## Carbonic anhydrase 1 (Ca1) in Rattus norvegicus

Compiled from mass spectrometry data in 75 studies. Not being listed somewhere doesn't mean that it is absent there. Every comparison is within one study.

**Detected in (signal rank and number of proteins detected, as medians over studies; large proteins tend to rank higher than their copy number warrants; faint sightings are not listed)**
- cochlea	rank 30 of 2000 (1 study)
- spleen	rank 36 of 2600 (1 study)
- right atrium	rank 94 of 5700 (1 study)
- left atrium	rank 100 of 5600 (1 study)
- lung	rank 110 of 5100 (3 studies, 75 to 140)
- blood	rank 57 of 1400 (1 study)
- primitive heart tube	rank 160 of 7100 (1 study)
- colon	rank 84 of 1800 (1 study)
- heart primordium	rank 190 of 7200 (1 study)
- right ventricle	rank 200 of 5300 (1 study)
- left ventricle	rank 210 of 5400 (1 study)
- thymus	rank 270 of 3800 (1 study)
- heart	rank 310 of 4000 (11 studies, middle half 210 to 470)
- cerebrospinal fluid	rank 180 of 730 (2 studies, 130 to 220)
- bronchoalveolar lavage fluid	rank 180 of 470 (1 study)
- heart left ventricle	rank 460 of 3300 (5 studies, 140 to 750)
- visual cortex	rank 400 of 1900 (1 study)
- prostate	rank 580 of 3900 (1 study)
- periodontal ligament	rank 130 of 190 (1 study)
- neurointermediate lobe of pituitary	rank 800 of 7400 (2 studies, 660 to 950)
- blood plasma	rank 260 of 650 (2 studies, 130 to 390)
- lateral septum	rank 630 of 3800 (1 study)
- glomerulus	rank 830 of 6200 (1 study)
- skin	rank 330 of 780 (1 study)
- liver	rank 700 of 3300 (13 studies, middle half 420 to 1100)
- skeletal muscle	rank 500 of 1700 (1 study)
- heart ventricle	rank 610 of 2100 (1 study)
- cerebellum molecular layer	rank 980 of 5100 (1 study)
- muscle	rank 530 of 1400 (1 study)
- testis	rank 750 of 2900 (3 studies, 500 to 2000)
- submandibular gland	rank 960 of 4700 (1 study)
- kidney tubules	rank 1200 of 5900 (1 study)
- urine	rank 690 of 1900 (1 study)
- cerebellar white matter	rank 1200 of 4900 (1 study)
- spinal cord	rank 1300 of 5500 (4 studies, 550 to 1900)
- nucleus accumbens	rank 1400 of 5900 (2 studies, 1000 to 1700)
- brain	rank 1100 of 3200 (9 studies, middle half 730 to 1700)
- medial prefrontal cortex	rank 1300 of 4500 (1 study)
- hippocampus	rank 1400 of 4400 (9 studies, middle half 1200 to 3200)
- kidney	rank 1300 of 4000 (6 studies, 580 to 2500)
- trigeminal ganglion	rank 1700 of 4800 (1 study)
- medial amygdala	rank 1800 of 4500 (1 study)
- frontal cortex	rank 2300 of 5800 (2 studies, 1400 to 3300)

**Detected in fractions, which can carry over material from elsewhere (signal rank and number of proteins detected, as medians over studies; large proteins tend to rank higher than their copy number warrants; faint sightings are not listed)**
- hippocampus, synaptoneurosomes	rank 780 of 3800 (1 study)
- right ventricle, mitochondria	rank 670 of 2500 (1 study)
- liver, microsomes	rank 1500 of 5400 (1 study)

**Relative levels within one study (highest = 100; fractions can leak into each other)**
- spleen 100, heart 50, lung 47, skeletal muscle 11, down to brain 5
- lung 100, kidney 4, skeletal muscle 1, testis 1

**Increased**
- 4 h after 13.5 min ischemia-reperfusion vs early time point, without preconditioning [left ventricular myocardium of adult male Sprague-Dawley rats]: 2× (n=8)

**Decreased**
- 15 days vs day of myocardial infarction, untreated [heart tissue of rats]: 1.7× (n=3)

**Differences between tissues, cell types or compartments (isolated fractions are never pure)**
- defect callus with scaffold vs contralateral bone, non-diabetic rats, 21 days [femoral bone tissue of rats]: 2× lower (n=4)
- defect callus with scaffold vs contralateral bone, diabetic rats, 21 days [femoral bone tissue of rats]: 2× lower (n=4)
- kidney vs lung [Rattus norvegicus]: 5.5× lower (n=8, technical repeats)
- liver vs brain [Rattus norvegicus]: 2× higher (n=8, technical repeats)
- lung vs kidney [Rattus norvegicus]: 21× higher (n=4)
- skeletal muscle vs liver, both fresh frozen [Rattus norvegicus]: 4× lower (n=4)
- right atrium vs right ventricle [heart tissue of rats]: 1.5× higher (n=3)
- skeletal muscle vs heart [Rattus norvegicus]: 3.6× lower (n=8, technical repeats)
- leg muscle vs kidney [Rattus norvegicus]: 3.4× lower (n=4)
- testis vs liver, both fresh frozen [Rattus norvegicus]: 2.9× lower (n=4)
- testis vs kidney [Rattus norvegicus]: 10× lower (n=4)
- testis vs liver [Rattus norvegicus]: 2.2× lower (n=3)